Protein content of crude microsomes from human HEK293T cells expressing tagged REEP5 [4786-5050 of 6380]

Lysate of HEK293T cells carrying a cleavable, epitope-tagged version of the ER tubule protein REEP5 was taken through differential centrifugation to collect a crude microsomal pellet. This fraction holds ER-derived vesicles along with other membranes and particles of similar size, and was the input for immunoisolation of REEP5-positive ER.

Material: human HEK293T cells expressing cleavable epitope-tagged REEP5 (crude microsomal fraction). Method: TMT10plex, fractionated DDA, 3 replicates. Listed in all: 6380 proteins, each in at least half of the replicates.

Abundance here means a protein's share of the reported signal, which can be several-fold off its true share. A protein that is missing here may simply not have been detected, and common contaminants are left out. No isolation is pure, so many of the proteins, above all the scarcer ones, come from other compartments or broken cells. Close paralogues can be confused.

| Rank | Gene | Description | Abundance (ppm) | Known location |
| --- | --- | --- | --- | --- |
| 4786 | TKFC | Triokinase/FMN cyclase | 8.5 |  |
| 4787 | NCOR2 | Nuclear receptor corepressor 2 | 8.5 | nucleus |
| 4788 | TMEM161B | Transmembrane protein 161B | 8.5 | cell membrane |
| 4789 | CYBRD1 | Plasma membrane ascorbate-dependent reductase CYBRD1 | 8.5 | cell membrane and apical cell membrane |
| 4790 | UBE2Z | Ubiquitin-conjugating enzyme E2 Z | 8.5 | cytoplasm and nucleus |
| 4791 | CASP3 | Caspase-3 | 8.5 | cytoplasm |
| 4792 | CAMKV | CaM kinase-like vesicle-associated protein | 8.5 | cell membrane and cytoplasmic vesicle membrane |
| 4793 | NID2 | Nidogen-2 | 8.5 | secreted and extracellular space |
| 4794 | USP6NL | USP6 N-terminal-like protein | 8.5 | Golgi and cytoplasmic vesicle |
| 4795 | NAGPA | N-acetylglucosamine-1-phosphodiester alpha-N-acetylglucosaminidase | 8.5 | Golgi |
| 4796 | ADAMTS1 | A disintegrin and metalloproteinase with thrombospondin motifs 1 | 8.5 | secreted and extracellular space |
| 4797 | ARHGAP22 | Rho GTPase-activating protein 22 | 8.5 | cytoplasm and nucleus |
| 4798 | TECPR1 | Tectonin beta-propeller repeat-containing protein 1 | 8.4 | cytoplasmic vesicle and autophagosome membrane |
| 4799 | EIF1AD | Probable RNA-binding protein EIF1AD | 8.4 | nucleus |
| 4800 | CHST12 | Carbohydrate sulfotransferase 12 | 8.4 | Golgi |
| 4801 | GALM | Galactose mutarotase | 8.4 | cytoplasm |
| 4802 | TRIM21 | E3 ubiquitin-protein ligase TRIM21 | 8.4 | cytoplasm and cytoplasmic vesicle |
| 4803 | CDAN1 | Codanin-1 | 8.4 | cytoplasm and nucleus |
| 4804 | EPC1 | Enhancer of polycomb homolog 1 | 8.4 | nucleus and cytoplasm |
| 4805 | CCNDBP1 | Cyclin-D1-binding protein 1 | 8.4 | cytoplasm and nucleus |
| 4806 | MRPL17 | Large ribosomal subunit protein bL17m | 8.4 | mitochondrion |
| 4807 | OSTF1 | Osteoclast-stimulating factor 1 | 8.4 | cytoplasm |
| 4808 | SEC24A | Protein transport protein Sec24A | 8.4 | cytoplasmic vesicle and copii-coated vesicle membrane |
| 4809 | STARD7 | StAR-related lipid transfer protein 7, mitochondrial | 8.4 | mitochondrion |
| 4810 | CLN3 | Battenin | 8.4 | lysosome and late endosome |
| 4811 | NUDT11 | Diphosphoinositol polyphosphate phosphohydrolase 3-beta | 8.4 | cytoplasm |
| 4812 | TAF6 | Transcription initiation factor TFIID subunit 6 | 8.4 | nucleus |
| 4813 | ARHGAP12 | Rho GTPase-activating protein 12 | 8.4 |  |
| 4814 | SLCO4A1 | Solute carrier organic anion transporter family member 4A1 | 8.4 | cell membrane |
| 4815 | GLT8D1 | Glycosyltransferase 8 domain-containing protein 1 | 8.4 | membrane |
| 4816 | MNAT1 | CDK-activating kinase assembly factor MAT1 | 8.4 | nucleus |
| 4817 | ARK2N | Protein ARK2N | 8.4 | nucleus |
| 4818 | MICALL1 | MICAL-like protein 1 | 8.3 | recycling endosome membrane and late endosome membrane |
| 4819 | PHF20L1 | PHD finger protein 20-like protein 1 | 8.3 | nucleus |
| 4820 | MTMR6 | Phosphatidylinositol-3,5-bisphosphate 3-phosphatase MTMR6 | 8.3 | cytoplasm and endoplasmic reticulum |
| 4821 | KDM3A | Lysine-specific demethylase 3A | 8.3 | cytoplasm and nucleus |
| 4822 | DCAF7 | DDB1- and CUL4-associated factor 7 | 8.3 | cytoplasm and nucleus |
| 4823 | UBP1 | Upstream-binding protein 1 | 8.3 | nucleus |
| 4824 | RCCD1 | RCC1 domain-containing protein 1 | 8.3 | chromosome |
| 4825 | PBK | Lymphokine-activated killer T-cell-originated protein kinase | 8.3 |  |
| 4826 | ORC5 | Origin recognition complex subunit 5 | 8.3 | nucleus and chromosome |
| 4827 | FHIP2A | FHF complex subunit HOOK interacting protein 2A | 8.3 |  |
| 4828 | LSM1 | U6 snRNA-associated Sm-like protein LSm1 | 8.3 | cytoplasm and p-body |
| 4829 | INTS2 | Integrator complex subunit 2 | 8.2 | nucleus and cytoplasm |
| 4830 | HIBCH | 3-hydroxyisobutyryl-CoA hydrolase, mitochondrial | 8.2 | mitochondrion |
| 4831 | MEX3A | RNA-binding protein MEX3A | 8.2 | cytoplasm and nucleus |
| 4832 | DNAJB5 | DnaJ homolog subfamily B member 5 | 8.2 |  |
| 4833 | SMURF2 | E3 ubiquitin-protein ligase SMURF2 | 8.2 | nucleus and cytoplasm |
| 4834 | MSTO1 | Protein misato homolog 1 | 8.2 | mitochondrion and cytoplasm |
| 4835 | EARS2 | Nondiscriminating glutamyl-tRNA synthetase EARS2, mitochondrial | 8.2 | mitochondrion |
| 4836 | NRBP1 | Nuclear receptor-binding protein | 8.2 | cytoplasm and cell cortex |
| 4837 | NEK3 | Serine/threonine-protein kinase Nek3 | 8.2 | cytoplasm and cell projection |
| 4838 | SYNE3 | Nesprin-3 | 8.2 | nucleus and rough endoplasmic reticulum |
| 4839 | POLR3F | DNA-directed RNA polymerase III subunit RPC6 | 8.2 | nucleus |
| 4840 | BEND3 | BEN domain-containing protein 3 | 8.2 | nucleus and nucleolus |
| 4841 | NSMCE3 | Non-structural maintenance of chromosomes element 3 homolog | 8.2 | cytoplasm and nucleus |
| 4842 | TGS1 | Trimethylguanosine synthase | 8.2 | cytoplasm and nucleus |
| 4843 | SH2D4A | SH2 domain-containing protein 4A | 8.2 | cytoplasm |
| 4844 | INTS10 | Integrator complex subunit 10 | 8.2 | nucleus |
| 4845 | DEGS1 | Sphingolipid delta(4)-desaturase DES1 | 8.2 | mitochondrion and endoplasmic reticulum |
| 4846 | PYM1 | Partner of Y14 and mago | 8.1 | cytoplasm and nucleus |
| 4847 | PICK1 | PRKCA-binding protein | 8.1 | cytoplasm and perinuclear region |
| 4848 | RNASEH2C | Ribonuclease H2 subunit C | 8.1 | nucleus |
| 4849 | BMI1 | Polycomb complex protein BMI-1 | 8.1 | nucleus and cytoplasm |
| 4850 | NSRP1 | Nuclear speckle splicing regulatory protein 1 | 8.1 | nucleus |
| 4851 | DVL1 | Segment polarity protein dishevelled homolog DVL-1 | 8.1 | cell membrane and cytoplasm |
| 4852 | FXN | Frataxin, mitochondrial | 8.1 | mitochondrion and cytoplasm |
| 4853 | DIABLO | Diablo IAP-binding mitochondrial protein | 8.1 | mitochondrion and cytoplasm |
| 4854 | PIP4P1 | Type 1 phosphatidylinositol 4,5-bisphosphate 4-phosphatase | 8.1 | late endosome membrane and lysosome |
| 4855 | ZNF611 | Zinc finger protein 611 | 8.1 | nucleus |
| 4856 | BRK1 | Protein BRICK1 | 8 | cytoplasm and cytoskeleton |
| 4857 | ACSS2 | Acetyl-coenzyme A synthetase, cytoplasmic | 8 | cytoplasm and cytosol |
| 4858 | PHKA2 | Phosphorylase b kinase regulatory subunit alpha, liver isoform | 8 | cell membrane |
| 4859 | IST1 | IST1 homolog | 8 | cytoplasmic vesicle and cytoplasm |
| 4860 | WDR91 | WD repeat-containing protein 91 | 8 | early endosome membrane and late endosome membrane |
| 4861 | RYR3 | Ryanodine receptor 3 | 8 | sarcoplasmic reticulum membrane |
| 4862 | RAB31 | Ras-related protein Rab-31 | 8 | Golgi and early endosome |
| 4863 | FAHD1 | Oxaloacetate tautomerase FAHD1, mitochondrial | 8 | mitochondrion and cytoplasm |
| 4864 | BOLA2 | BolA-like protein 2 | 8 | cytoplasm and nucleus |
| 4865 | GPC1 | Glypican-1 | 8 | cell membrane and endosome |
| 4866 | PTPRK | Receptor-type tyrosine-protein phosphatase kappa | 8 | cell junction and adherens junction |
| 4867 | SATB2 | DNA-binding protein SATB2 | 8 | nucleus |
| 4868 | GINM1 | Glycoprotein integral membrane protein 1 | 8 | membrane |
| 4869 | NUDT2 | Bis(5'-nucleosyl)-tetraphosphatase [asymmetrical] | 8 |  |
| 4870 | TERF2 | Telomeric repeat-binding factor 2 | 7.9 | nucleus and chromosome |
| 4871 | STK38L | Serine/threonine-protein kinase 38-like | 7.9 | cytoplasm and cytoskeleton |
| 4872 | PDCL | Phosducin-like protein | 7.9 | cell projection and cilium |
| 4873 | ALG3 | Dol-P-Man:Man(5)GlcNAc(2)-PP-Dol alpha-1,3-mannosyltransferase | 7.9 | endoplasmic reticulum |
| 4874 | GID8 | Glucose-induced degradation protein 8 homolog | 7.9 | cytoplasm and nucleus |
| 4875 | FN3KRP | Ketosamine-3-kinase | 7.9 |  |
| 4876 | CCDC91 | Coiled-coil domain-containing protein 91 | 7.9 | membrane and Golgi |
| 4877 | SEC24D | Protein transport protein Sec24D | 7.9 | cytoplasmic vesicle and copii-coated vesicle membrane |
| 4878 | BIN1 | Myc box-dependent-interacting protein 1 | 7.9 | nucleus and cytoplasm |
| 4879 | NUFIP1 | FMR1-interacting protein NUFIP1 | 7.9 | nucleus |
| 4880 | TAX1BP3 | Tax1-binding protein 3 | 7.9 | cytoplasm and nucleus |
| 4881 | LRP8 | Low-density lipoprotein receptor-related protein 8 | 7.9 | cell membrane and secreted |
| 4882 | SAC3D1 | SAC3 domain-containing protein 1 | 7.9 | cytoplasm and cytoskeleton |
| 4883 | BTN2A2 | Butyrophilin subfamily 2 member A2 | 7.8 | membrane |
| 4884 | DCAF6 | DDB1- and CUL4-associated factor 6 | 7.8 | nucleus |
| 4885 | PAM | Peptidyl-glycine alpha-amidating monooxygenase | 7.8 | cytoplasmic vesicle and secretory vesicle membrane |
| 4886 | PRKCA | Protein kinase C alpha type | 7.8 | cytoplasm and cell membrane |
| 4887 | ASS1 | Argininosuccinate synthase | 7.8 | cytoplasm and cytosol |
| 4888 | STX16 | Syntaxin-16 | 7.8 | Golgi and cytoplasm |
| 4889 | URGCP | Up-regulator of cell proliferation | 7.8 | cytoplasm and nucleus |
| 4890 | RNASEL | 2-5A-dependent ribonuclease | 7.8 | cytoplasm and mitochondrion |
| 4891 | GLB1L2 | Beta-galactosidase-1-like protein 2 | 7.8 | secreted |
| 4892 | MFSD9 | Major facilitator superfamily domain-containing protein 9 | 7.8 | membrane |
| 4893 | TAF11 | Transcription initiation factor TFIID subunit 11 | 7.8 | nucleus |
| 4894 | TAF6L | TAF6-like RNA polymerase II p300/CBP-associated factor-associated factor 65 kDa subunit 6L | 7.8 | nucleus |
| 4895 | CHMP2A | Charged multivesicular body protein 2a | 7.7 | late endosome membrane and nucleus |
| 4896 | SLC26A11 | Sodium-independent sulfate anion transporter | 7.7 | cell membrane and lysosome |
| 4897 | CHEK1 | Serine/threonine-protein kinase Chk1 | 7.7 | nucleus and chromosome |
| 4898 | SLC38A10 | Solute carrier family 38 member 10 | 7.7 | membrane |
| 4899 | PLCD3 | 1-phosphatidylinositol 4,5-bisphosphate phosphodiesterase delta-3 | 7.7 | membrane and cytoplasm |
| 4900 | ZKSCAN5 | Zinc finger protein with KRAB and SCAN domains 5 | 7.7 | nucleus |
| 4901 | TUSC3 | Dolichyl-diphosphooligosaccharide--protein glycosyltransferase subunit TUSC3 | 7.7 | endoplasmic reticulum |
| 4902 | MLF1 | Myeloid leukemia factor 1 | 7.7 | cytoplasm and nucleus |
| 4903 | DMXL1 | DmX-like protein 1 | 7.7 |  |
| 4904 | ENGASE | Cytosolic endo-beta-N-acetylglucosaminidase | 7.7 | cytoplasm and cytosol |
| 4905 | HCFC2 | Host cell factor 2 | 7.7 | cytoplasm and nucleus |
| 4906 | ZEB1 | Zinc finger E-box-binding homeobox 1 | 7.7 | nucleus |
| 4907 | ARHGAP35 | Rho GTPase-activating protein 35 | 7.7 | cytoplasm and cytoskeleton |
| 4908 | STX2 | Syntaxin-2 | 7.7 | membrane |
| 4909 | ACAD8 | Isobutyryl-CoA dehydrogenase, mitochondrial | 7.7 | mitochondrion |
| 4910 | TANGO6 | Transport and Golgi organization protein 6 homolog | 7.6 | membrane |
| 4911 | USP3 | Ubiquitin carboxyl-terminal hydrolase 3 | 7.6 | nucleus and cytoplasm |
| 4912 | NAF1 | H/ACA ribonucleoprotein complex non-core subunit NAF1 | 7.6 | cytoplasm and nucleus |
| 4913 | CBX2 | Chromobox protein homolog 2 | 7.6 | nucleus and chromosome |
| 4914 | ZNF121 | Zinc finger protein 121 | 7.6 | nucleus |
| 4915 | TTC31 | Tetratricopeptide repeat protein 31 | 7.6 |  |
| 4916 | TUBGCP4 | Gamma-tubulin complex component 4 | 7.6 | cytoplasm and cytoskeleton |
| 4917 | PEAK1 | Inactive tyrosine-protein kinase PEAK1 | 7.6 | cytoplasm and cytoskeleton |
| 4918 | TAF4 | Transcription initiation factor TFIID subunit 4 | 7.6 | nucleus |
| 4919 | ALDH6A1 | Methylmalonate-semialdehyde/malonate-semialdehyde dehydrogenase [acylating], mitochondrial | 7.6 | mitochondrion |
| 4920 | RPS6KC1 | Ribosomal protein S6 kinase delta-1 | 7.6 | cytoplasm and membrane |
| 4921 | BUD31 | Protein BUD31 homolog | 7.5 | nucleus |
| 4922 | FCHSD2 | F-BAR and double SH3 domains protein 2 | 7.5 | cytoplasm and cell junction |
| 4923 | IKBKB | Inhibitor of nuclear factor kappa-B kinase subunit beta | 7.5 | cytoplasm and nucleus |
| 4924 | DDR1 | Epithelial discoidin domain-containing receptor 1 | 7.5 | cell membrane and secreted |
| 4925 | NAA20 | N-alpha-acetyltransferase 20 | 7.5 | cytoplasm and nucleus |
| 4926 | EIF4E2 | Eukaryotic translation initiation factor 4E type 2 | 7.5 | cytoplasm and p-body |
| 4927 | RNASEH1 | Ribonuclease H1 | 7.5 | cytoplasm |
| 4928 | SOX6 | Transcription factor SOX-6 | 7.5 | nucleus and cytoplasm |
| 4929 | PRKCE | Protein kinase C epsilon type | 7.5 | cytoplasm and cytoskeleton |
| 4930 | ABHD11 | sn-1-specific diacylglycerol lipase ABHD11 | 7.5 | mitochondrion |
| 4931 | SH3BP1 | SH3 domain-binding protein 1 | 7.5 | cell projection and cell junction |
| 4932 | TMEM94 | Transmembrane protein 94 | 7.5 | endoplasmic reticulum |
| 4933 | CRLF1 | Cytokine receptor-like factor 1 | 7.5 | secreted |
| 4934 | MRPS6 | Small ribosomal subunit protein bS6m | 7.5 | mitochondrion |
| 4935 | ALAS1 | 5-aminolevulinate synthase, non-specific, mitochondrial | 7.5 | mitochondrion |
| 4936 | NFKBIE | NF-kappa-B inhibitor epsilon | 7.4 | cytoplasm |
| 4937 | SARM1 | NAD(+) hydrolase SARM1 | 7.4 | cytoplasm and cell projection |
| 4938 | MTMR9 | Myotubularin-related protein 9 | 7.4 | cytoplasm and cell projection |
| 4939 | SHOC2 | Leucine-rich repeat protein SHOC-2 | 7.4 | cytoplasm and nucleus |
| 4940 | STX17 | Syntaxin-17 | 7.4 | endoplasmic reticulum and smooth endoplasmic reticulum membrane |
| 4941 | TERF1 | Telomeric repeat-binding factor 1 | 7.4 | nucleus and cytoplasm |
| 4942 | NSUN4 | 5-cytosine rRNA methyltransferase NSUN4 | 7.4 | mitochondrion |
| 4943 | ABCG2 | Broad substrate specificity ATP-binding cassette transporter ABCG2 | 7.4 | cell membrane and apical cell membrane |
| 4944 | MED24 | Mediator of RNA polymerase II transcription subunit 24 | 7.4 | nucleus |
| 4945 | CASP6 | Caspase-6 | 7.4 | cytoplasm and nucleus |
| 4946 | PIH1D1 | PIH1 domain-containing protein 1 | 7.3 | nucleus |
| 4947 | LCMT2 | tRNA wybutosine-synthesizing protein 4 | 7.3 |  |
| 4948 | DUSP3 | Dual specificity protein phosphatase 3 | 7.3 | nucleus and cytoplasm |
| 4949 | AP3S1 | AP-3 complex subunit sigma-1 | 7.3 | Golgi and cytoplasmic vesicle membrane |
| 4950 | ITPKA | Inositol-trisphosphate 3-kinase A | 7.3 | cytoplasm and cytoskeleton |
| 4951 | YY1 | Transcriptional repressor protein YY1 | 7.3 | nucleus |
| 4952 | GKAP1 | G kinase-anchoring protein 1 | 7.3 | Golgi |
| 4953 | ARPC5L | Actin-related protein 2/3 complex subunit 5-like protein | 7.3 | cytoplasm and cytoskeleton |
| 4954 | SPAG7 | Sperm-associated antigen 7 | 7.3 | nucleus |
| 4955 | ATP5PF | ATP synthase peripheral stalk subunit F6, mitochondrial | 7.3 | mitochondrion |
| 4956 | SLC25A20 | Mitochondrial carnitine/acylcarnitine carrier protein | 7.3 | mitochondrion |
| 4957 | HCN2 | Potassium/sodium hyperpolarization-activated cyclic nucleotide-gated channel 2 | 7.3 | cell membrane |
| 4958 | PCNP | PEST proteolytic signal-containing nuclear protein | 7.3 | nucleus |
| 4959 | BRCC3 | Lys-63-specific deubiquitinase BRCC36 | 7.3 | nucleus and cytoplasm |
| 4960 | CEP57L1 | Centrosomal protein CEP57L1 | 7.3 | cytoplasm and cytoskeleton |
| 4961 | LRIG1 | Leucine-rich repeats and immunoglobulin-like domains protein 1 | 7.3 | cell membrane |
| 4962 | CNK3/IPCEF1 | CNK3/IPCEF1 fusion protein | 7.2 |  |
| 4963 | CASK | Peripheral plasma membrane protein CASK | 7.2 | nucleus and cytoplasm |
| 4964 | BRD1 | Bromodomain-containing protein 1 | 7.2 | nucleus and chromosome |
| 4965 | THG1L | Probable tRNA(His) guanylyltransferase | 7.2 | cytoplasm and mitochondrion |
| 4966 | POP7 | Ribonuclease P protein subunit p20 | 7.2 | nucleus and nucleolus |
| 4967 | GPKOW | G-patch domain and KOW motifs-containing protein | 7.2 | nucleus |
| 4968 | ZEB2 | Zinc finger E-box-binding homeobox 2 | 7.2 | nucleus and chromosome |
| 4969 | FIRRM | FIGNL1-interacting regulator of recombination and mitosis | 7.2 | chromosome and centromere |
| 4970 | ZNF337 | Zinc finger protein 337 | 7.2 | nucleus |
| 4971 | CFAP36 | Cilia- and flagella-associated protein 36 | 7.2 | nucleus and cytoplasm |
| 4972 | TTC19 | Tetratricopeptide repeat protein 19, mitochondrial | 7.2 | mitochondrion |
| 4973 | MORF4L2 | Mortality factor 4-like protein 2 | 7.1 | nucleus |
| 4974 | AAGAB | Alpha- and gamma-adaptin-binding protein p34 | 7.1 | cytoplasm and cytosol |
| 4975 | FADD | FAS-associated death domain protein | 7.1 | cytoplasm |
| 4976 | ARAP1 | Arf-GAP with Rho-GAP domain, ANK repeat and PH domain-containing protein 1 | 7.1 | cytoplasm and Golgi |
| 4977 | OSBPL2 | Oxysterol-binding protein-related protein 2 | 7.1 | cytoplasm and cytosol |
| 4978 | BUD23 | 18S rRNA (guanine-N(7))-methyltransferase | 7.1 | nucleus and nucleoplasm |
| 4979 | TJAP1 | Tight junction-associated protein 1 | 7.1 | Golgi and cell junction |
| 4980 | PPP1R12C | Protein phosphatase 1 regulatory subunit 12C | 7.1 | cytoplasm and cytoskeleton |
| 4981 | POLR3E | DNA-directed RNA polymerase III subunit RPC5 | 7.1 | nucleus |
| 4982 | CTSB | Cathepsin B | 7 | lysosome and melanosome |
| 4983 | TULP3 | Tubby-related protein 3 | 7 | nucleus and cell membrane |
| 4984 | ERCC5 | DNA excision repair protein ERCC-5 | 7 | nucleus and chromosome |
| 4985 | EPHA2 | Ephrin type-A receptor 2 | 7 | cell membrane and cell projection |
| 4986 | SHROOM1 | Protein Shroom1 | 7 | cytoplasm and cytoskeleton |
| 4987 | STAT5B | Signal transducer and activator of transcription 5B | 7 | cytoplasm and nucleus |
| 4988 | SH3BGRL2 | SH3 domain-binding glutamic acid-rich-like protein 2 | 7 | nucleus |
| 4989 | DTD1 | D-aminoacyl-tRNA deacylase 1 | 7 | nucleus and cytoplasm |
| 4990 | VPS37B | Vacuolar protein sorting-associated protein 37B | 7 | late endosome membrane |
| 4991 | ZC3HC1 | Zinc finger C3HC-type protein 1 | 7 | nucleus |
| 4992 | MCF2L | Guanine nucleotide exchange factor DBS | 7 | cytoplasm and cell membrane |
| 4993 | PCNX1 | Pecanex-like protein 1 | 7 | membrane |
| 4994 | MEX3D | RNA-binding protein MEX3D | 7 | cytoplasm and nucleus |
| 4995 | ABL2 | Tyrosine-protein kinase ABL2 | 6.9 | cytoplasm and cytoskeleton |
| 4996 | RNF170 | E3 ubiquitin-protein ligase RNF170 | 6.9 | endoplasmic reticulum |
| 4997 | GFOD2 | Glucose-fructose oxidoreductase domain-containing protein 2 | 6.9 | secreted and extracellular space |
| 4998 | DCTN4 | Dynactin subunit 4 | 6.9 | cytoplasm and cytoskeleton |
| 4999 | TRAM2 | Translocating chain-associated membrane protein 2 | 6.9 | membrane |
| 5000 | ZNF146 | Zinc finger protein OZF | 6.9 | nucleus |
| 5001 | TAF1 | Transcription initiation factor TFIID subunit 1 | 6.9 | nucleus |
| 5002 | EPHB4 | Ephrin type-B receptor 4 | 6.9 | cell membrane |
| 5003 | GUK1 | Guanylate kinase | 6.9 | photoreceptor inner segment and cytoplasm |
| 5004 | ZNF354A | Zinc finger protein 354A | 6.9 | nucleus |
| 5005 | NFE2L1 | Endoplasmic reticulum membrane sensor NFE2L1 | 6.9 | endoplasmic reticulum and nucleus |
| 5006 | SOX5 | Transcription factor SOX-5 | 6.9 | nucleus |
| 5007 | KCTD6 | BTB/POZ domain-containing protein KCTD6 | 6.9 | cytoplasm and myofibril |
| 5008 | SLC35B2 | Adenosine 3'-phospho 5'-phosphosulfate transporter 1 | 6.9 | Golgi |
| 5009 | SORCS1 | VPS10 domain-containing receptor SorCS1 | 6.8 | membrane |
| 5010 | TSC22D4 | TSC22 domain family protein 4 | 6.8 | nucleus and cytoplasm |
| 5011 | OTUB2 | Ubiquitin thioesterase OTUB2 | 6.8 |  |
| 5012 | OXCT1 | Succinyl-CoA:3-ketoacid coenzyme A transferase 1, mitochondrial | 6.8 | mitochondrion |
| 5013 | ABCA2 | ATP-binding cassette sub-family A member 2 | 6.8 | endosome membrane and lysosome |
| 5014 | CBX4 | E3 SUMO-protein ligase CBX4 | 6.8 | nucleus |
| 5015 | SPC25 | Kinetochore protein Spc25 | 6.8 | nucleus and chromosome |
| 5016 | SPG11 | Spatacsin | 6.8 | cytoplasm and cytosol |
| 5017 | TYRO3 | Tyrosine-protein kinase receptor TYRO3 | 6.8 | cell membrane |
| 5018 | POMGNT1 | Protein O-linked-mannose beta-1,2-N-acetylglucosaminyltransferase 1 | 6.8 | Golgi |
| 5019 | BCAM | Basal cell adhesion molecule | 6.8 | cell membrane |
| 5020 | GALE | UDP-glucose 4-epimerase | 6.8 |  |
| 5021 | EML2 | Echinoderm microtubule-associated protein-like 2 | 6.8 | cytoplasm and cytoskeleton |
| 5022 | ZNF195 | Zinc finger protein 195 | 6.8 | nucleus |
| 5023 | MRPS25 | Small ribosomal subunit protein mS25 | 6.8 | mitochondrion |
| 5024 | AK6 | Adenylate kinase isoenzyme 6 | 6.8 | cytoplasm and nucleus |
| 5025 | MAVS | Mitochondrial antiviral-signaling protein | 6.7 | mitochondrion and peroxisome |
| 5026 | GALNT6 | Polypeptide N-acetylgalactosaminyltransferase 6 | 6.7 | Golgi |
| 5027 | ZNF260 | Zinc finger protein 260 | 6.7 | nucleus |
| 5028 | SMIM26 | Small integral membrane protein 26 | 6.7 | mitochondrion |
| 5029 | GFUS | GDP-L-fucose synthase | 6.7 |  |
| 5030 | PIP5K1C | Phosphatidylinositol 4-phosphate 5-kinase type-1 gamma | 6.7 | cell membrane and endomembrane system |
| 5031 | ROBO2 | Roundabout homolog 2 | 6.7 | membrane |
| 5032 | RIDA | 2-iminobutanoate/2-iminopropanoate deaminase | 6.7 | cytoplasm and nucleus |
| 5033 | TMEM120A | Transmembrane protein 120A | 6.7 | cell membrane and nucleus |
| 5034 | EMC9 | ER membrane protein complex subunit 9 | 6.7 | endoplasmic reticulum |
| 5035 | PJA1 | E3 ubiquitin-protein ligase Praja-1 | 6.7 |  |
| 5036 | ABI2 | Abl interactor 2 | 6.7 | cytoplasm and nucleus |
| 5037 | SELENOO | Protein adenylyltransferase SelO, mitochondrial | 6.7 | mitochondrion |
| 5038 | ANXA1 | Annexin A1 | 6.7 | nucleus and cytoplasm |
| 5039 | ABHD10 | Palmitoyl-protein thioesterase ABHD10, mitochondrial | 6.7 | mitochondrion |
| 5040 | YAP1 | Transcriptional coactivator YAP1 | 6.7 | cytoplasm and nucleus |
| 5041 | FRS2 | Fibroblast growth factor receptor substrate 2 | 6.7 | endomembrane system |
| 5042 | FREM2 | FRAS1-related extracellular matrix protein 2 | 6.7 | cell membrane |
| 5043 | SMIM7 | Small integral membrane protein 7 | 6.7 | membrane |
| 5044 | AP5Z1 | AP-5 complex subunit zeta-1 | 6.6 | cytoplasm and nucleus |
| 5045 | KCNQ5 | Potassium voltage-gated channel subfamily KQT member 5 | 6.6 | cell membrane |
| 5046 | HAUS7 | HAUS augmin-like complex subunit 7 | 6.6 | cytoplasm and cytoskeleton |
| 5047 | MAPKAP1 | Target of rapamycin complex 2 subunit MAPKAP1 | 6.6 | cell membrane and endoplasmic reticulum |
| 5048 | DIPK2A | Divergent protein kinase domain 2A | 6.6 | cytoplasmic vesicle and copi-coated vesicle |
| 5049 | RSBN1L | Lysine-specific demethylase RSBN1L | 6.6 | nucleus |
| 5050 | TRPM7 | Transient receptor potential cation channel subfamily M member 7 | 6.6 | cell membrane and cytoplasmic vesicle membrane |